Sciatic nerve proteome after spared nerve injury versus sham surgery in 4-week-old female mice at 14 days

Spared nerve injury transects the tibial and common peroneal branches of the sciatic nerve while sparing the sural branch. Juvenile female mice were compared two weeks after injury or after a sham operation that exposed the nerve without cutting it. By this time, Schwann cells in injured nerve have dedifferentiated into a proliferating repair phenotype, and macrophages are clearing myelin debris.

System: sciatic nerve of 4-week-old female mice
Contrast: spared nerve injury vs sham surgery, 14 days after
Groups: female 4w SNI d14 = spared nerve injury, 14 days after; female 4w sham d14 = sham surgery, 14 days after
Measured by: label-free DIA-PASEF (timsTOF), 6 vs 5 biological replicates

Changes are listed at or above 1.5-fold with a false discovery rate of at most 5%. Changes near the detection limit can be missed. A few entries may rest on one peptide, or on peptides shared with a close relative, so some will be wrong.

Of 6947 proteins tested, 130 were higher and 80 lower in “female 4w SNI d14” than in “female 4w sham d14”.

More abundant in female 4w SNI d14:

| gene | accession | protein | fold | same direction in |
| --- | --- | --- | --- | --- |
| Gap43 | P06837 | Neuromodulin | 6.2-fold | 6/6 |
| Apoe | P08226 | Apolipoprotein E | 3.6-fold | 6/6 |
| Egfl8 | Q6GUQ1 | Epidermal growth factor-like protein 8 | 3.5-fold | 6/6 |
| Mcm4 | P49717 | DNA replication licensing factor MCM4 | 3.1-fold | 6/6 |
| Mcm7 | Q61881 | DNA replication licensing factor MCM7 | 3-fold | 6/6 |
| Stmn2 | P55821 | Stathmin-2 | 2.9-fold | 6/6 |
| Mcm6 | P97311 | DNA replication licensing factor MCM6 | 2.9-fold | 6/6 |
| Pde1c | Q64338 | Dual specificity calcium/calmodulin-dependent 3',5'-cyclic nucleotide phosphodiesterase 1C | 2.9-fold | 6/6 |
| Mcm5 | P49718 | DNA replication licensing factor MCM5 | 2.8-fold | 6/6 |
| C1qb | P14106 | Complement C1q subcomponent subunit B | 2.7-fold | 6/6 |
| Lrrc41 | Q8K1C9 | Leucine-rich repeat-containing protein 41 | 2.7-fold | 3/3 |
| Rasgrf2 | P70392 | Ras-specific guanine nucleotide-releasing factor 2 | 2.6-fold | 6/6 |
| Crabp1 | P62965 | Cellular retinoic acid-binding protein 1 | 2.6-fold | 6/6 |
| Gfra1 | P97785 | GDNF family receptor alpha-1 | 2.6-fold | 6/6 |
| Abca1 | P41233 | Phospholipid-transporting ATPase ABCA1 | 2.6-fold | 6/6 |
| Apod | P51910 | Apolipoprotein D | 2.5-fold | 6/6 |
| C1qa | P98086 | Complement C1q subcomponent subunit A | 2.5-fold | 6/6 |
| Lgals3 | P16110 | Galectin-3 | 2.5-fold | 6/6 |
| Serpine2 | Q07235 | Glia-derived nexin | 2.4-fold | 6/6 |
| Mcm2 | P97310 | DNA replication licensing factor MCM2 | 2.4-fold | 6/6 |
| Foxd3 | Q61060 | Forkhead box protein D3 | 2.4-fold | 5/5 |
| Pcna | P17918 | Proliferating cell nuclear antigen | 2.4-fold | 6/6 |
| Mcm3 | P25206 | DNA replication licensing factor MCM3 | 2.3-fold | 6/6 |
| C1qc | Q02105 | Complement C1q subcomponent subunit C | 2.3-fold | 6/6 |
| Tead1 | P30051 | Transcriptional enhancer factor TEF-1 | 2.3-fold | 6/6 |
| Thbs2 | Q03350 | Thrombospondin-2 | 2.3-fold | 6/6 |
| Fen1 | P39749 | Flap endonuclease 1 | 2.3-fold | 6/6 |
| Jpt1 | P97825 | Jupiter microtubule associated homolog 1 | 2.3-fold | 6/6 |
| Tnik | P83510 | Traf2 and NCK-interacting protein kinase | 2.3-fold | 6/6 |
| Slc18a3 | O35304 | Vesicular acetylcholine transporter | 2.2-fold | 6/6 |
| Crym | O54983 | Ketimine reductase mu-crystallin | 2.2-fold | 6/6 |
| Selenoh | Q3UQA7 | Selenoprotein H | 2.2-fold | 5/5 |
| Tenm3 | Q9WTS6 | Teneurin-3 | 2.2-fold | 6/6 |
| Hexb | P20060 | Beta-hexosaminidase subunit beta | 2.2-fold | 6/6 |
| Cyp2j5/Cyp2j6 | O54749 | Cytochrome P450 2J5 | 2.1-fold | 5/5 |
| Ngfr | Q9Z0W1 | Tumor necrosis factor receptor superfamily member 16 | 2.1-fold | 6/6 |
| Flrt3 | Q8BGT1 | Leucine-rich repeat transmembrane protein FLRT3 | 2.1-fold | 6/6 |
| Sostdc1 | Q9CQN4 | Sclerostin domain-containing protein 1 | 2.1-fold | 5/5 |
| Vav1 | P27870 | Proto-oncogene vav | 2-fold | 6/6 |
| Ccnd1 | P25322 | G1/S-specific cyclin-D1 | 2-fold | 6/6 |
| Syngr3 | Q8R191 | Synaptogyrin-3 | 2-fold | 6/6 |
| Btf3 | Q64152 | Transcription factor BTF3 | 2-fold | 6/6 |
| Pde1a | Q61481 | Dual specificity calcium/calmodulin-dependent 3',5'-cyclic nucleotide phosphodiesterase 1A | 2-fold | 6/6 |
| Ttc23l | A6H6E9 | Tetratricopeptide repeat protein 23-like | 2-fold | 6/6 |
| Nasp | Q99MD9 | Nuclear autoantigenic sperm protein | 1.9-fold | 6/6 |
| Zeb2 | Q9R0G7 | Zinc finger E-box-binding homeobox 2 | 1.9-fold | 6/6 |
| Ppef1 | O35655 | Serine/threonine-protein phosphatase with EF-hands 1 | 1.9-fold | 6/6 |
| Rab3c | P62823 | Ras-related protein Rab-3C | 1.9-fold | 6/6 |
| Srxn1 | Q9D975 | Sulfiredoxin-1 | 1.9-fold | 6/6 |
| Hmgb2 | P30681 | High mobility group protein B2 | 1.9-fold | 6/6 |
| Fyb1 | O35601 | FYN-binding protein 1 | 1.9-fold | 6/6 |
| Vgf | Q0VGU4 | Neurosecretory protein VGF | 1.9-fold | 6/6 |
| Mbd3 | Q9Z2D8 | Methyl-CpG-binding domain protein 3 | 1.8-fold | 6/6 |
| Serpinb1a | Q9D154 | Leukocyte elastase inhibitor A | 1.8-fold | 6/6 |
| Arhgef4/Arhgef9/Spata13 | Q7TNR9 | Rho guanine nucleotide exchange factor 4 | 1.8-fold | 6/6 |
| Crybb3 | Q9JJU9 | Beta-crystallin B3 | 1.8-fold | 6/6 |
| Rcc2 | Q8BK67 | Protein RCC2 | 1.8-fold | 6/6 |
| Sned1 | Q70E20 | Sushi, nidogen and EGF-like domain-containing protein 1 | 1.8-fold | 6/6 |
| Cacna2d1 | O08532 | Voltage-dependent calcium channel subunit alpha-2/delta-1 | 1.8-fold | 6/6 |
| Mcam | Q8R2Y2 | Cell surface glycoprotein MUC18 | 1.7-fold | 6/6 |
| Palm3 | A2TJV2 | Paralemmin-3 | 1.7-fold | 6/6 |
| Casp3 | P70677 | Caspase-3 | 1.7-fold | 6/6 |
| Tes | P47226 | Testin | 1.7-fold | 6/6 |
| Dnajc9 | Q91WN1 | DnaJ homolog subfamily C member 9 | 1.7-fold | 6/6 |
| Csrp2 | P97314 | Cysteine and glycine-rich protein 2 | 1.7-fold | 6/6 |
| Itgb8 | Q0VBD0 | Integrin beta-8 | 1.7-fold | 6/6 |
| Dnmt1 | P13864 | DNA (cytosine-5)-methyltransferase 1 | 1.7-fold | 6/6 |
| Nop16 | Q9CPT5 | Nucleolar protein 16 | 1.7-fold | 4/4 |
| Kpna2 | P52293 | Importin subunit alpha-1 | 1.6-fold | 6/6 |
| Tle3 | Q08122 | Transducin-like enhancer protein 3 | 1.6-fold | 6/6 |
| Meaf6 | Q2VPQ9 | Chromatin modification-related protein MEAF6 | 1.6-fold | 5/5 |
| Rfc5 | Q9D0F6 | Replication factor C subunit 5 | 1.6-fold | 6/6 |
| Lpcat2 | Q8BYI6 | Lysophosphatidylcholine acyltransferase 2 | 1.6-fold | 6/6 |
| Basp1 | Q91XV3 | Brain acid soluble protein 1 | 1.6-fold | 6/6 |
| Gnpda1/Gnpda2 | O88958 | Glucosamine-6-phosphate deaminase 1 | 1.6-fold | 6/6 |
| Ehmt1 | Q5DW34 | Histone-lysine N-methyltransferase EHMT1 | 1.6-fold | 6/6 |
| Anp32e | P97822 | Acidic leucine-rich nuclear phosphoprotein 32 family member E | 1.6-fold | 6/6 |
| Zmat2 | Q9CPW7 | Zinc finger matrin-type protein 2 | 1.6-fold | 6/6 |
| Matn2 | O08746 | Matrilin-2 | 1.6-fold | 6/6 |
| Tubb6 | Q922F4 | Tubulin beta-6 chain | 1.6-fold | 6/6 |
| Mad2l1 | Q9Z1B5 | Mitotic spindle assembly checkpoint protein MAD2A | 1.6-fold | 6/6 |
| Sorcs2 | Q9EPR5 | VPS10 domain-containing receptor SorCS2 | 1.6-fold | 6/6 |
| Brd2 | Q7JJ13 | Bromodomain-containing protein 2 | 1.6-fold | 6/6 |
| Cdk6 | Q64261 | Cyclin-dependent kinase 6 | 1.6-fold | 6/6 |
| Txndc17 | Q9CQM5 | Thioredoxin domain-containing protein 17 | 1.5-fold | 6/6 |
| Smarca4 | Q3TKT4 | SWI/SNF-related matrix-associated actin-dependent regulator of chromatin subfamily A member 4 | 1.5-fold | 6/6 |
| Ube2d2/Ube2d2b/Ube2d3 | P62838 | Ubiquitin-conjugating enzyme E2 D2 | 1.5-fold | 6/6 |
| Cd44 | P15379 | CD44 antigen | 1.5-fold | 6/6 |
| H1-1/H1-2/H1-3/… | P43275 | Histone H1.1 | 1.5-fold | 6/6 |
| Srrm1 | Q52KI8 | Serine/arginine repetitive matrix protein 1 | 1.5-fold | 6/6 |
| Bzw2 | Bzw2 |  | 1.5-fold | 6/6 |
| Dhrs1 | Q99L04 | Dehydrogenase/reductase SDR family member 1 | 1.5-fold | 6/6 |
| Lbh | Q9CX60 | Protein LBH | 1.5-fold | 6/6 |
| Bysl | O54825 | Bystin | 1.5-fold | 6/6 |
| Akr1b8 | P45377 | Aldose reductase-related protein 2 | 1.5-fold | 6/6 |
| Dhfr | P00375 | Dihydrofolate reductase | 1.5-fold | 6/6 |
| Sh3kbp1 | Q8R550 | SH3 domain-containing kinase-binding protein 1 | 1.5-fold | 6/6 |
| Cux1 | Cux1 |  | 1.5-fold | 6/6 |

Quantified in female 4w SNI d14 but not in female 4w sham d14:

| gene | accession | description | replicates detected |
| --- | --- | --- | --- |
| Anxa10 | Q9QZ10 | Annexin A10 | 6/6 |
| Smc2 | Q8CG48 | Structural maintenance of chromosomes protein 2 | 6/6 |
| Rnaseh2a | Q9CWY8 | Ribonuclease H2 subunit A | 5/6 |
| Mki67 | E9PVX6 | Proliferation marker protein Ki-67 | 6/6 |
| Spag7 | Q7TNE3 | Sperm-associated antigen 7 | 5/6 |
| Cdk1 | P11440 | Cyclin-dependent kinase 1 | 6/6 |
| Pou3f1/Pou3f2/Pou3f3 | P21952 | POU domain, class 3, transcription factor 1 | 5/6 |
| Serpinb2 | P12388 | Plasminogen activator inhibitor 2, macrophage | 6/6 |
| Sv2c | Q69ZS6 | Synaptic vesicle glycoprotein 2C | 5/6 |
| Slc6a4 | Q60857 | Sodium-dependent serotonin transporter | 5/6 |
| Rab38 | Q8QZZ8 | Ras-related protein Rab-38 | 5/6 |
| Ednrb | P48302 | Endothelin receptor type B | 5/6 |
| Gpr151 | Q7TSN6 | G-protein coupled receptor 151 protein | 6/6 |
| Maff/Mafg/Mafk | O54791 | Transcription factor MafF | 5/6 |
| Skap2 | Q3UND0 | Src kinase-associated phosphoprotein 2 | 5/6 |
| Ncapd2 | Q8K2Z4 | Condensin complex subunit 1 | 5/6 |
| Ecel1 | Q9JMI0 | Endothelin-converting enzyme-like 1 | 5/6 |
| Retnlg | Q8K426 | Resistin-like gamma | 5/6 |
| Rnaseh2c | Q9CQ18 | Ribonuclease H2 subunit C | 5/6 |
| Lig1 | P37913 | DNA ligase 1 | 6/6 |
| Ncaph | Q8C156 | Condensin complex subunit 2 | 5/6 |
| Serpinb5 | P70124 | Serpin B5 | 5/6 |
| Kifc1 | Q9QWT9 | Kinesin-like protein KIFC1 | 5/6 |
| Hpgds | Q9JHF7 | Hematopoietic prostaglandin D synthase | 5/6 |
| Dnaaf10 | Q8BGF3 | Dynein axonemal assembly factor 10 | 6/6 |
| Prim1 | P20664 | DNA primase small subunit | 5/6 |
| Tmem237 | Q3V0J1 | Transmembrane protein 237 | 5/6 |
| Anln | Q8K298 | Anillin | 5/6 |
| Slc24a2 | Q8BUN9 | Sodium/potassium/calcium exchanger 2 | 5/6 |
| Prim2 | P33610 | DNA primase large subunit | 5/6 |
| Utp14a | Q640M1 | U3 small nucleolar RNA-associated protein 14 homolog A | 5/6 |
| Foxj3 | Q8BUR3 | Forkhead box protein J3 | 5/6 |

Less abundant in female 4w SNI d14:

| gene | protein id | protein | fold | same direction in |
| --- | --- | --- | --- | --- |
| Mcpt3 | P21843 | Mast cell protease 3 | 2.9-fold | 3/3 |
| Calca | Calca |  | 2.9-fold | 6/6 |
| Rimkla | Q6PFX8 | N-acetylaspartylglutamate synthase A | 2.8-fold | 6/6 |
| Fdft1 | P53798 | Squalene synthase | 2.7-fold | 6/6 |
| Hmgcs1 | Q8JZK9 | Hydroxymethylglutaryl-CoA synthase, cytoplasmic | 2.5-fold | 6/6 |
| Fgf13 | P70377 | Fibroblast growth factor 13 | 2.5-fold | 2/2 |
| Aacs | Q9D2R0 | Acetoacetyl-CoA synthetase | 2.5-fold | 6/6 |
| Scg2 | Q03517 | Secretogranin-2 | 2.5-fold | 6/6 |
| Sqle | P52019 | Squalene monooxygenase | 2.3-fold | 6/6 |
| Slc6a2 | O55192 | Sodium-dependent noradrenaline transporter | 2.3-fold | 5/5 |
| Aoc2/Aoc3 | Q812C9 | Amine oxidase [copper-containing] 2 | 2.3-fold | 6/6 |
| Kcna2 | P63141 | Potassium voltage-gated channel subfamily A member 2 | 2.3-fold | 6/6 |
| Map7d2 | A2AG50 | MAP7 domain-containing protein 2 | 2.2-fold | 6/6 |
| Hlcs | Q920N2 | Biotin--protein ligase | 2.2-fold | 2/2 |
| Pacsin1 | Q61644 | Protein kinase C and casein kinase substrate in neurons protein 1 | 2.1-fold | 6/6 |
| Frzb | P97401 | Secreted frizzled-related protein 3 | 2.1-fold | 6/6 |
| Lss | Q8BLN5 | Lanosterol synthase | 2-fold | 6/6 |
| Lancl3 | Q8CD19 | LanC-like protein 3 | 2-fold | 4/4 |
| Vsnl1 | P62761 | Visinin-like protein 1 | 2-fold | 6/6 |
| Th | P24529 | Tyrosine 3-monooxygenase | 2-fold | 5/5 |
| Ighg | P01863 | Ig gamma-2A chain C region, A allele | 2-fold | 6/6 |
| Oxr1 | Q4KMM3 | Oxidation resistance protein 1 | 2-fold | 6/6 |
| Idi1 | P58044 | Isopentenyl-diphosphate Delta-isomerase 1 | 2-fold | 6/6 |
| Msmo1 | Q9CRA4 | Methylsterol monooxygenase 1 | 1.9-fold | 6/6 |
| Hpcal4/Vsnl1 | Q8BGZ1 | Hippocalcin-like protein 4 | 1.9-fold | 6/6 |
| Aldoc | P05063 | Fructose-bisphosphate aldolase C | 1.9-fold | 6/6 |
| Prkar2b | P31324 | cAMP-dependent protein kinase type II-beta regulatory subunit | 1.9-fold | 6/6 |
| Ly6c1 | P0CW02 | Lymphocyte antigen 6C1 | 1.9-fold | 6/6 |
| Ca4 | Q64444 | Carbonic anhydrase 4 | 1.9-fold | 5/6 |
| Entpd3 | Q8BFW6 | Ectonucleoside triphosphate diphosphohydrolase 3 | 1.9-fold | 6/6 |
| Aoc3 | O70423 | Amine oxidase [copper-containing] 3 | 1.9-fold | 5/6 |
| Lsamp | Q8BLK3 | Limbic system-associated membrane protein | 1.8-fold | 6/6 |
| Faim | Q9WUD8 | Fas apoptotic inhibitory molecule 1 | 1.8-fold | 6/6 |
| Tesc | Q9JKL5 | Calcineurin B homologous protein 3 | 1.8-fold | 6/6 |
| Apba3 | O88888 | Amyloid-beta A4 precursor protein-binding family A member 3 | 1.8-fold | 6/6 |
| Arhgap27 | A2AB59 | Rho GTPase-activating protein 27 | 1.8-fold | 4/4 |
| Pnkd | Q69ZP3 | Probable thioesterase PNKD | 1.8-fold | 4/4 |
| Olfm1 | O88998 | Noelin | 1.8-fold | 4/4 |
| Kcnab1 | P63143 | Voltage-gated potassium channel subunit beta-1 | 1.8-fold | 6/6 |
| Vamp1 | Q62442 | Vesicle-associated membrane protein 1 | 1.8-fold | 6/6 |
| Lpl | P11152 | Lipoprotein lipase | 1.8-fold | 6/6 |
| Cyp51a1 | Q8K0C4 | Lanosterol 14-alpha demethylase | 1.7-fold | 6/6 |
| Klc2 | O88448 | Kinesin light chain 2 | 1.7-fold | 6/6 |
| Sh3gl2 | Q62420 | Endophilin-A1 | 1.7-fold | 6/6 |
| Snap23/Snap25 | O09044 | Synaptosomal-associated protein 23 | 1.7-fold | 6/6 |
| Dgkh | D3YXJ0 | Diacylglycerol kinase eta | 1.7-fold | 6/6 |
| Serpina1a/Serpina1b/Serpina1c/… | P07758 | Alpha-1-antitrypsin 1-1 | 1.7-fold | 6/6 |
| Col14a1 | Q80X19 | Collagen alpha-1(XIV) chain | 1.7-fold | 6/6 |
| Art4 | Q9CRA0 | Ecto-ADP-ribosyltransferase 4 | 1.7-fold | 6/6 |
| Engase | Q8BX80 | Cytosolic endo-beta-N-acetylglucosaminidase | 1.7-fold | 6/6 |
| Gas1 | Q01721 | Growth arrest-specific protein 1 | 1.7-fold | 4/4 |
| Crbn | Q8C7D2 | Protein cereblon | 1.7-fold | 6/6 |
| Eepd1 | Q3TGW2 | Endonuclease/exonuclease/phosphatase family domain-containing protein 1 | 1.7-fold | 6/6 |
| Kcnab2 | P62482 | Voltage-gated potassium channel subunit beta-2 | 1.7-fold | 6/6 |
| Scin | Q60604 | Scinderin | 1.7-fold | 4/4 |
| Fdps | Q920E5 | Farnesyl pyrophosphate synthase | 1.7-fold | 6/6 |
| Aldh3b1/Aldh3b2/Aldh3b3 | Q80VQ0 | Aldehyde dehydrogenase family 3 member B1 | 1.6-fold | 6/6 |
| Chat | Q03059 | Choline O-acetyltransferase | 1.6-fold | 6/6 |
| Sfrp4 | Q9Z1N6 | Secreted frizzled-related sequence protein 4 | 1.6-fold | 6/6 |
| Chst2 | Q80WV3 | Carbohydrate sulfotransferase 2 | 1.6-fold | 2/2 |
| Clec2l | P0C7M9 | C-type lectin domain family 2 member L | 1.6-fold | 2/2 |
| Ablim2 | Q8BL65 | Actin-binding LIM protein 2 | 1.6-fold | 6/6 |
| Ssc5d | Q8BV57 | Soluble scavenger receptor cysteine-rich domain-containing protein SSC5D | 1.6-fold | 5/5 |
| Rragb | Q6NTA4 | Ras-related GTP-binding protein B | 1.6-fold | 3/3 |
| Osbpl6 | Q8BXR9 | Oxysterol-binding protein-related protein 6 | 1.6-fold | 5/5 |
| Rtn3 | Q9ES97 | Reticulon-3 | 1.6-fold | 6/6 |
| Haghl | Q9DB32 | Hydroxyacylglutathione hydrolase-like protein | 1.6-fold | 6/6 |
| Col6a6 | Q8C6K9 | Collagen alpha-6(VI) chain | 1.6-fold | 6/6 |
| Dpt | Q9QZZ6 | Dermatopontin | 1.5-fold | 6/6 |
| Osbpl3 | Q9DBS9 | Oxysterol-binding protein-related protein 3 | 1.5-fold | 6/6 |
| Slc4a4 | O88343 | Electrogenic sodium bicarbonate cotransporter 1 | 1.5-fold | 6/6 |
| Cyp2d26 | Q8CIM7 | Cytochrome P450 2D26 | 1.5-fold | 6/6 |
| Pip4k2a | O70172 | Phosphatidylinositol 5-phosphate 4-kinase type-2 alpha | 1.5-fold | 6/6 |
| Cfd | P03953 | Complement factor D | 1.5-fold | 6/6 |
| Prepl | Q8C167 | Prolyl endopeptidase-like | 1.5-fold | 6/6 |
| Camkk1 | Q8VBY2 | Calcium/calmodulin-dependent protein kinase kinase 1 | 1.5-fold | 5/5 |
| Ncdn | Q9Z0E0 | Neurochondrin | 1.5-fold | 6/6 |
| Phf24 | Q80TL4 | PHD finger protein 24 | 1.5-fold | 6/6 |

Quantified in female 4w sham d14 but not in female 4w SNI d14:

| gene name | protein id | description | replicates detected |
| --- | --- | --- | --- |
| Dtnb | O70585 | Dystrobrevin beta | 5/5 |
| Ache | P21836 | Acetylcholinesterase | 5/5 |

DNA replication and cell-cycle proteins (Mcm2 to Mcm7, Pcna, Fen1, Mki67, Cdk1, Ccnd1) rise, indicating cell proliferation in the injured nerve, together with the promyelinating Schwann cell transcription factor Pou3f1 group and macrophage-associated Apoe, Lgals3 and C1q. Cholesterol synthesis enzymes (Hmgcs1, Fdft1, Sqle, Lss, Msmo1, Idi1) decrease. Sympathetic axon proteins such as Th, Slc6a2 and Scg2 are lower, consistent with degeneration of cut fibres.